## Drosophila melanogaster AGBE (1,4-alpha-glucan branching enzyme) [A1Z992]

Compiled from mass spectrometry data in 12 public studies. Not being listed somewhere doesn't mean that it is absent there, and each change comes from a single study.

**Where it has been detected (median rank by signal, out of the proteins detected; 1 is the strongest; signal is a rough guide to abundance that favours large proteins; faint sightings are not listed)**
- head | #400 of 5300 (3 studies, 160 to 450)
- whole body | #450 of 4300 (2 studies, 290 to 620)
- prepupa | #590 of 6900 (1 study)
- S2R+ cells | #510 of 4200 (1 study)
- flight muscle | #380 of 2200 (1 study)
- embryo | #400 of 1600 (1 study)
- larva | #800 of 5100 (2 studies, 510 to 1100)
- testis | #1400 of 5700 (1 study)

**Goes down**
- fat body of third instar Drosophila melanogaster larvae; POLγ exonuclease-deficient mtDNA mutator vs tamas wild-type control: 1.5× (n=4)
- indirect flight muscles of adult Drosophila melanogaster; salm knockdown vs wild type: 3× (n=2)

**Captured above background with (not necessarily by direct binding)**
- immunoprecipitates from synaptosome preparations of adult Drosophila melanogaster heads; anti-BRP immunoprecipitation vs IgG control: 22× (n=4)

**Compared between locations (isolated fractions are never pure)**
- Drosophila melanogaster; jump muscle vs flight muscle: 9.8× lower (n=2)